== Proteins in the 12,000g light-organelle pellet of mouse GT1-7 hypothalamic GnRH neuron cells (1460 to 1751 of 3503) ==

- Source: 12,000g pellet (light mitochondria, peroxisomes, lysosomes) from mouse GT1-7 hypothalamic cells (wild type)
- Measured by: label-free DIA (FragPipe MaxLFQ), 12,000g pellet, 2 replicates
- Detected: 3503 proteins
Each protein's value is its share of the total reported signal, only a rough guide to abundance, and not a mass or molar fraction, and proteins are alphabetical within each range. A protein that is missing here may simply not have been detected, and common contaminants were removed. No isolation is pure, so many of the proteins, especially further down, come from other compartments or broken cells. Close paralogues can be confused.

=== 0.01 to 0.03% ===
- Abcd1, ATP-binding cassette sub-family D member 1 [P48410]
- Abce1, ATP-binding cassette sub-family E member 1 [P61222]
- Abcg2, Broad substrate specificity ATP-binding cassette transporter ABCG2 [Q7TMS5]
- Acaa2, 3-ketoacyl-CoA thiolase, mitochondrial [Q8BWT1]
- Acbd5, Acyl-CoA-binding domain-containing protein 5 [Q5XG73]
- Acsl1, Long-chain-fatty-acid--CoA ligase 1 [P41216]
- Add3, Gamma-adducin [Q9QYB5]
- Adprh, ADP-ribosylhydrolase ARH1 [P54923]
- Afg3l1, Mitochondrial inner membrane m-AAA protease component AFG3L1 [Q920A7]
- Agfg1, Arf-GAP domain and FG repeat-containing protein 1 [Q8K2K6]
- Ahcyl2, Putative adenosylhomocysteinase 3 [Q68FL4]
- Ahsa1, Activator of 90 kDa heat shock protein ATPase homolog 1 [Q8BK64]
- Ak3, GTP:AMP phosphotransferase AK3, mitochondrial [Q9WTP7]
- Aldh3a2, Aldehyde dehydrogenase family 3 member A2 [P47740]
- Alg5, Dolichyl-phosphate beta-glucosyltransferase [Q9DB25]
- Ankrd17, Ankyrin repeat domain-containing protein 17 [Q99NH0]
- Anxa11, Annexin A11 [P97384]
- Anxa7, Annexin A7 [Q07076]
- Aplp2, Amyloid beta precursor like protein 2 [Q06335]
- Arfgef2, Brefeldin A-inhibited guanine nucleotide-exchange protein 2 [A2A5R2]
- Armc1, Armadillo repeat-containing protein 1 [Q9D7A8]
- Arpc5l, Actin-related protein 2/3 complex subunit 5-like protein [Q9D898]
- Asns, Asparagine synthetase [glutamine-hydrolyzing] [Q61024]
- Atg3, Ubiquitin-like-conjugating enzyme ATG3 [Q9CPX6]
- Atp6v1c1, V-type proton ATPase subunit C 1 [Q9Z1G3]
- Atxn10, Ataxin-10 [P28658]
- Atxn2, Ataxin-2 [O70305]
- Banf1, Barrier-to-autointegration factor [O54962]
- Bdh2, Dehydrogenase/reductase SDR family member 6 [Q8JZV9]
- Birc6, Dual E2 ubiquitin-conjugating enzyme/E3 ubiquitin-protein ligase BIRC6 [O88738]
- Btf3l4, Transcription factor BTF3 homolog 4 [Q9CQH7]
- Capg, Macrophage-capping protein [P24452]
- Capns1, Calpain small subunit 1 [O88456]
- Ccdc124, Coiled-coil domain-containing protein 124 [Q9D8X2]
- Ccdc22, Coiled-coil domain-containing protein 22 [Q9JIG7]
- Cd151, CD151 antigen [O35566]
- Cdk2, Cyclin-dependent kinase 2 [P97377]
- Cdv3, Protein CDV3 [Q4VAA2]
- Cebpzos, Protein CEBPZOS [Q8BTE5]
- Cept1, Choline/ethanolaminephosphotransferase 1 [Q8BGS7]
- Chlsn, Cholesin [Q9CXL3]
- Chmp1a, Charged multivesicular body protein 1a [Q921W0]
- Chmp5, Charged multivesicular body protein 5 [Q9D7S9]
- Chp1, Calcineurin B homologous protein 1 [P61022]
- Cip2a, Protein CIP2A [Q8BWY9]
- Cmc2, COX assembly mitochondrial protein 2 homolog [Q8K199]
- Cnpy2, Protein canopy homolog 2 [Q9QXT0]
- Cops3, COP9 signalosome complex subunit 3 [O88543]
- Cops8, COP9 signalosome complex subunit 8 [Q8VBV7]
- Copz1, Coatomer subunit zeta-1 [P61924]
- Coro7, Coronin-7 [Q9D2V7]
- Cox15, Heme A synthase COX15 [Q8BJ03]
- Crat, Carnitine O-acetyltransferase [P47934]
- Creg1, Protein CREG1 [O88668]
- Ctps2, CTP synthase 2 [P70303]
- Dctn3, Dynactin subunit 3 [Q9Z0Y1]
- Ddx6, Probable ATP-dependent RNA helicase DDX6 [P54823]
- Dek, Protein DEK [Q7TNV0]
- Dhrs13, Dehydrogenase/reductase SDR family member 13 [Q5SS80]
- Dhrs7b, Dehydrogenase/reductase SDR family member 7B [Q99J47]
- Dmd, Dystrophin [P11531]
- Dnajb1, DnaJ homolog subfamily B member 1 [Q9QYJ3]
- Dnm1l, Dynamin-1-like protein [Q8K1M6]
- Dnmt1, DNA (cytosine-5)-methyltransferase 1 [P13864]
- Dnpep, Aspartyl aminopeptidase [Q9Z2W0]
- Eci2, Enoyl-CoA delta isomerase 2 [Q9WUR2]
- Elmod2, ELMO domain-containing protein 2 [Q8BGF6]
- Eps15l1, Epidermal growth factor receptor substrate 15-like 1 [Q60902]
- Ero1a, ERO1-like protein alpha [Q8R180]
- Ethe1, Persulfide dioxygenase ETHE1, mitochondrial [Q9DCM0]
- Ewsr1, RNA-binding protein EWS [Q61545]
- Exoc4, Exocyst complex component 4 [O35382]
- Fam241b, Protein FAM241B [Q9D882]
- Farp1, FERM, ARHGEF and pleckstrin domain-containing protein 1 [F8VPU2]
- Farsb, Phenylalanine--tRNA ligase beta subunit [Q9WUA2]
- Fkbp9, Peptidyl-prolyl cis-trans isomerase FKBP9 [Q9Z247]
- Fubp1, Far upstream element-binding protein 1 [Q91WJ8]
- Gcdh, Glutaryl-CoA dehydrogenase, mitochondrial [Q60759]
- Gdpd1, Lysophospholipase D GDPD1 [Q9CRY7]
- Ghdc, GH3 domain-containing protein [Q99J23]
- Glce, D-glucuronyl C5-epimerase [Q9EPS3]
- Gm2a, Ganglioside GM2 activator [Q60648]
- Golim4, Golgi integral membrane protein 4 [Q8BXA1]
- Got1, Aspartate aminotransferase, cytoplasmic [P05201]
- Gpi, Glucose-6-phosphate isomerase [P06745]
- Gpx8, Probable glutathione peroxidase 8 [Q9D7B7]
- Hat1, Histone acetyltransferase type B catalytic subunit [Q8BY71]
- Hgs, Hepatocyte growth factor-regulated tyrosine kinase substrate [Q99LI8]
- Hint1, Adenosine 5'-monophosphoramidase HINT1 [P70349]
- Hint2, Adenosine 5'-monophosphoramidase HINT2 [Q9D0S9]
- Hnrnph2, Heterogeneous nuclear ribonucleoprotein H2 [P70333]
- Hnrnpul1, Heterogeneous nuclear ribonucleoprotein U-like protein 1 [Q8VDM6]
- Hprt1, Hypoxanthine-guanine phosphoribosyltransferase [P00493]
- Hspa1b, Heat shock 70 kDa protein 1B [P17879]
- Htatip2, Protein HTATIP2 [Q9Z2G9]
- Huwe1, E3 ubiquitin-protein ligase HUWE1 [Q7TMY8]
- Itm2b, Integral membrane protein 2B [O89051]
- Itpr3, Inositol 1,4,5-trisphosphate-gated calcium channel ITPR3 [P70227]
- Itsn1, Intersectin-1 [Q9Z0R4]
- Jagn1, Protein jagunal homolog 1 [Q5XKN4]
- Jak1, Tyrosine-protein kinase JAK1 [P52332]
- Kank2, KN motif and ankyrin repeat domain-containing protein 2 [Q8BX02]
- Lamc1, Laminin subunit gamma-1 [P02468]
- Lap3, Cytosol aminopeptidase [Q9CPY7]
- Lgals3bp, Galectin-3-binding protein [Q07797]
- Lmf2, Lipase maturation factor 2 [Q8C3X8]
- Lsm12, Protein LSM12 [Q9D0R8]
- Mab21l1, Putative nucleotidyltransferase MAB21L1 [O70299]
- Man2a1, Alpha-mannosidase 2 [P27046]
- Map6, Microtubule-associated protein 6 [Q7TSJ2]
- Matr3, Matrin-3 [Q8K310]
- Mcub, Calcium uniporter regulatory subunit MCUb, mitochondrial [Q810S1]
- Mdh1, Malate dehydrogenase, cytoplasmic [P14152]
- Me2, NAD-dependent malic enzyme, mitochondrial [Q99KE1]
- Metap1, Methionine aminopeptidase 1 [Q8BP48]
- Mff, Mitochondrial fission factor [Q6PCP5]
- Mospd2, Motile sperm domain-containing protein 2 [Q9CWP6]
- Mpv17, Mitochondrial inner membrane protein Mpv17 [P19258]
- Mrpl1, Large ribosomal subunit protein uL1m [Q99N96]
- Mrpl14, Large ribosomal subunit protein uL14m [Q9D1I6]
- Mrpl16, Large ribosomal subunit protein uL16m [Q99N93]
- Mrpl2, Large ribosomal subunit protein uL2m [Q9D773]
- Mrpl23, Large ribosomal subunit protein uL23m [O35972]
- Mrpl27, Large ribosomal subunit protein bL27m [Q99N92]
- Mrpl4, Large ribosomal subunit protein uL4m [Q9DCU6]
- Mrpl43, Large ribosomal subunit protein mL43 [Q99N89]
- Mrpl53, Large ribosomal subunit protein mL53 [Q9D1H8]
- Mrpl55, Large ribosomal subunit protein mL55 [Q9CZ83]
- Mrps16, Small ribosomal subunit protein bS16m [Q9CPX7]
- Mrps18a, Large ribosomal subunit protein mL66 [Q99N85]
- Mrps30, Large ribosomal subunit protein mL65 [Q9D0G0]
- Msh6, DNA mismatch repair protein Msh6 [P54276]
- Mtfr1l, Mitochondrial fission regulator 1-like [Q9CWE0]
- Mydgf, Myeloid-derived growth factor [Q9CPT4]
- Myo5a, Unconventional myosin-Va [Q99104]
- Naga, Alpha-N-acetylgalactosaminidase [Q9QWR8]
- Naxd, ATP-dependent (S)-NAD(P)H-hydrate dehydratase [Q9CZ42]
- Ndc1, Nucleoporin NDC1 [Q8VCB1]
- Nfu1, NFU1 iron-sulfur cluster scaffold homolog, mitochondrial [Q9QZ23]
- Niban2, Protein Niban 2 [Q8R1F1]
- Nsdhl, Sterol-4-alpha-carboxylate 3-dehydrogenase, decarboxylating [Q9R1J0]
- Nubp1, Cytosolic Fe-S cluster assembly factor NUBP1 [Q9R060]
- Nup93, Nuclear pore complex protein Nup93 [Q8BJ71]
- Os9, Protein OS-9 [Q8K2C7]
- Osbpl11, Oxysterol-binding protein-related protein 11 [Q8CI95]
- Pafah1b3, Platelet-activating factor acetylhydrolase IB subunit alpha1 [Q61205]
- Pald1, Paladin [P70261]
- Pawr, PRKC apoptosis WT1 regulator protein [Q925B0]
- Pds5b, Sister chromatid cohesion protein PDS5 homolog B [Q4VA53]
- Pebp1, Phosphatidylethanolamine-binding protein 1 [P70296]
- Pfdn2, Prefoldin subunit 2 [O70591]
- Pfkl, ATP-dependent 6-phosphofructokinase, liver type [P12382]
- Pgd, 6-phosphogluconate dehydrogenase, decarboxylating [Q9DCD0]
- Pgls, 6-phosphogluconolactonase [Q9CQ60]
- Pi4ka, Phosphatidylinositol 4-kinase alpha [E9Q3L2]
- Pitpnb, Phosphatidylinositol transfer protein beta isoform [P53811]
- Pitrm1, Presequence protease, mitochondrial [Q8K411]
- Pkd2, Polycystin-2 [O35245]
- Pkn1, Serine/threonine-protein kinase N1 [P70268]
- Plxna1, Plexin-A1 [P70206]
- Pmpca, Mitochondrial-processing peptidase subunit alpha [Q9DC61]
- Ppm1g, Protein phosphatase 1G [Q61074]
- Ppp1r12a, Protein phosphatase 1 regulatory subunit 12A [Q9DBR7]
- Ppp1r18, Phostensin [Q8BQ30]
- Prdx3, Thioredoxin-dependent peroxide reductase, mitochondrial [P20108]
- Prkar2b, cAMP-dependent protein kinase type II-beta regulatory subunit [P31324]
- Psmb7, Proteasome subunit beta type-7 [P70195]
- Psmd12, 26S proteasome non-ATPase regulatory subunit 12 [Q9D8W5]
- Psmd9, 26S proteasome non-ATPase regulatory subunit 9 [Q9CR00]
- Psme3, Proteasome activator complex subunit 3 [P61290]
- Pym1, Partner of Y14 and mago [Q8CHP5]
- Qdpr, Dihydropteridine reductase [Q8BVI4]
- Qki, KH domain-containing RNA-binding protein QKI [Q9QYS9]
- Rab23, Ras-related protein Rab-23 [P35288]
- Ranbp3, Ran-binding protein 3 [Q9CT10]
- Rap1gds1, Rap1 GTPase-GDP dissociation stimulator 1 [E9Q912]
- Rbmxl1, RNA binding motif protein, X-linked-like-1 [Q91VM5]
- Rfc3, Replication factor C subunit 3 [Q8R323]
- Rraga, Ras-related GTP-binding protein A [Q80X95]
- RTRAF, RNA transcription, translation and transport factor protein [Q9CQE8]
- Sco2, Protein SCO2 homolog, mitochondrial [Q8VCL2]
- Sec23b, Protein transport protein Sec23B [Q9D662]
- Selenof, Selenoprotein F [Q9ERR7]
- Sf3b5, Splicing factor 3B subunit 5 [Q923D4]
- Slc12a4, Solute carrier family 12 member 4 [Q9JIS8]
- Slc12a7, Solute carrier family 12 member 7 [Q9WVL3]
- Slc25a25, Mitochondrial adenyl nucleotide antiporter SLC25A25 [A2ASZ8]
- Slc25a46, Mitochondrial outer membrane protein SLC25A46 [Q9CQS4]
- Slc35f6, Solute carrier family 35 member F6 [Q8VE96]
- Slmap, Sarcolemmal membrane-associated protein [Q3URD3]
- Smc2, Structural maintenance of chromosomes protein 2 [Q8CG48]
- Smc3, Structural maintenance of chromosomes protein 3 [Q9CW03]
- Sntb2, Beta-2-syntrophin [Q61235]
- Snu13, NHP2-like protein 1 [Q9D0T1]
- Snx9, Sorting nexin-9 [Q91VH2]
- Soat1, Sterol O-acyltransferase 1 [Q61263]
- Spg21, Maspardin [Q9CQC8]
- Spns1, Protein spinster homolog 1 [Q8R0G7]
- Srp54, Signal recognition particle subunit SRP54 [P14576]
- Srp68, Signal recognition particle subunit SRP68 [Q8BMA6]
- Srp9, Signal recognition particle 9 kDa protein [P49962]
- Srrt, Serrate RNA effector molecule homolog [Q99MR6]
- Srsf7, Serine/arginine-rich splicing factor 7 [Q8BL97]
- Stam, Signal transducing adapter molecule 1 [P70297]
- Stim2, Stromal interaction molecule 2 [P83093]
- Synj1, Synaptojanin-1 [Q8CHC4]
- Taldo1, Transaldolase [Q93092]
- Taok1, Serine/threonine-protein kinase TAO1 [Q5F2E8]
- Tbc1d10b, TBC1 domain family member 10B [Q8BHL3]
- Tbc1d15, TBC1 domain family member 15 [Q9CXF4]
- Timm10b, Mitochondrial import inner membrane translocase subunit Tim10 B [Q9WV96]
- Timm29, Mitochondrial import inner membrane translocase subunit Tim29 [Q8BGX2]
- Tm2d2, TM2 domain-containing protein 2 [Q8R0I4]
- Tmem245, Transmembrane protein 245 [B1AZA5]
- Tmem59, Transmembrane protein 59 [Q9QY73]
- Tmod3, Tropomodulin-3 [Q9JHJ0]
- Tpbg, Trophoblast glycoprotein [Q9Z0L0]
- Trim59, Tripartite motif-containing protein 59 [Q922Y2]
- Tspan4, Tetraspanin-4 [Q9DCK3]
- Ttll12, Tubulin--tyrosine ligase-like protein 12 [Q3UDE2]
- Tubb2a, Tubulin beta-2A chain [Q7TMM9]
- Tubb6, Tubulin beta-6 chain [Q922F4]
- Twf1, Twinfilin-1 [Q91YR1]
- Txndc15, Thioredoxin domain-containing protein 15 [Q6P6J9]
- U2af1, Splicing factor U2AF 35 kDa subunit [Q9D883]
- Ube2g2, Ubiquitin-conjugating enzyme E2 G2 [P60605]
- Ube2j1, Ubiquitin-conjugating enzyme E2 J1 [Q9JJZ4]
- Ube2m, NEDD8-conjugating enzyme Ubc12 [P61082]
- Ufc1, Ubiquitin-fold modifier-conjugating enzyme 1 [Q9CR09]
- Vkorc1l1, Vitamin K epoxide reductase complex subunit 1-like protein 1 [Q6TEK5]
- Vps45, Vacuolar protein sorting-associated protein 45 [P97390]
- Vwa8, von Willebrand factor A domain-containing protein 8 [Q8CC88]
- Wasf1, Actin-binding protein WASF1 [Q8R5H6]
- Wdr45b, WD repeat domain phosphoinositide-interacting protein 3 [Q9CR39]

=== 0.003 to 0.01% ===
- Abhd16a, Phosphatidylserine lipase ABHD16A [Q9Z1Q2]
- Abi1, Abl interactor 1 [Q8CBW3]
- Afg1l, AFG1-like ATPase [Q3V384]
- Aga, N(4)-(beta-N-acetylglucosaminyl)-L-asparaginase [Q64191]
- Amfr, E3 ubiquitin-protein ligase AMFR [Q9R049]
- Ass1, Argininosuccinate synthase [P16460]
- Bin1, Myc box-dependent-interacting protein 1 [O08539]
- Cadm4, Cell adhesion molecule 4 [Q8R464]
- Cdk5rap3, CDK5 regulatory subunit-associated protein 3 [Q99LM2]
- Clint1, Clathrin interactor 1 [Q99KN9]
- Ctsl, Procathepsin L [P06797]
- D17h6s53e, Uncharacterized protein C6orf47 homolog [Q9Z1R4]
- Dad1, Dolichyl-diphosphooligosaccharide--protein glycosyltransferase subunit DAD1 [P61804]
- Dhx29, ATP-dependent RNA helicase DHX29 [Q6PGC1]
- Dnajb12, DnaJ homolog subfamily B member 12 [Q9QYI4]
- Dut, Deoxyuridine 5'-triphosphate nucleotidohydrolase [Q9CQ43]
- Erbin, Erbin [Q80TH2]
- Exoc7, Exocyst complex component 7 [O35250]
- Gcn1, Stalled ribosome sensor GCN1 [E9PVA8]
- Gmps, GMP synthase [glutamine-hydrolyzing] [Q3THK7]
- Greb1l, GREB1-like protein [B9EJV3]
- Hacd3, Very-long-chain (3R)-3-hydroxyacyl-CoA dehydratase 3 [Q8K2C9]
- Hook3, Protein Hook homolog 3 [Q8BUK6]
- Jup, Junction plakoglobin [Q02257]
- Kpna4, Importin subunit alpha-3 [O35343]
- Kpna6, Importin subunit alpha-7 [O35345]
- Llgl1, Lethal(2) giant larvae protein homolog 1 [Q80Y17]
- Lrrn4cl, LRRN4 C-terminal-like protein [Q3TYX2]
- Mrpl50, Large ribosomal subunit protein mL50 [Q8VDT9]
- Mrps18c, Small ribosomal subunit protein bS18m [Q8R2L5]
- Msh2, DNA mismatch repair protein Msh2 [P43247]
- Ncaph, Condensin complex subunit 2 [Q8C156]
- Nfs1, Cysteine desulfurase [Q9Z1J3]
- Nufip2, FMR1-interacting protein NUFIP2 [Q5F2E7]
- Osbpl9, Oxysterol-binding protein-related protein 9 [A2A8Z1]
- Palld, Palladin [Q9ET54]
- Park7, Parkinson disease protein 7 homolog [Q99LX0]
- Plscr1, Phospholipid scramblase 1 [Q9JJ00]
- Pofut1, GDP-fucose protein O-fucosyltransferase 1 [Q91ZW2]
- Ppfia2, Liprin-alpha-2 [Q8BSS9]
- Ptpra, Receptor-type tyrosine-protein phosphatase alpha [P18052]
- Rragc, Ras-related GTP-binding protein C [Q99K70]
- Scyl1, N-terminal kinase-like protein [Q9EQC5]
- Sdhd, Succinate dehydrogenase [ubiquinone] cytochrome b small subunit, mitochondrial [Q9CXV1]
- Sdk1, Protein sidekick-1 [Q3UH53]
- Slc9a6, Sodium/hydrogen exchanger 6 [A1L3P4]
- Smc4, Structural maintenance of chromosomes protein 4 [Q8CG47]
- Smpd4, Sphingomyelin phosphodiesterase 4 [Q6ZPR5]
- Snrpf, Small nuclear ribonucleoprotein F [P62307]
- Snx5, Sorting nexin-5 [Q9D8U8]
- Sod2, Superoxide dismutase [Mn], mitochondrial [P09671]
- Spryd7, SPRY domain-containing protein 7 [Q3TFQ1]
- Srsf1, Serine/arginine-rich splicing factor 1 [Q6PDM2]
- Sugt1, Protein SGT1 homolog [Q9CX34]
- Timmdc1, Complex I assembly factor TIMMDC1, mitochondrial [Q8BUY5]
- Tmed1, Transmembrane emp24 domain-containing protein 1 [Q3V009]
- Yars1, Tyrosine--tRNA ligase, cytoplasmic [Q91WQ3]
- Yes1, Tyrosine-protein kinase Yes [Q04736]